# SHexCer 21:1

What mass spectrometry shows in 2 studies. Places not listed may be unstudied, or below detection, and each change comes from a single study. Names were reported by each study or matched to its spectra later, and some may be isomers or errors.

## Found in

  epididymal adipose tissue (Mus musculus)  1 study
  cerebral cortex (Mus musculus)  1 study
  skeletal muscle (Mus musculus)  1 study

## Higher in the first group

  aged (112 weeks) vs young (8 weeks) [cerebral cortex of male C57BL/6J mice]: 8× (n=5)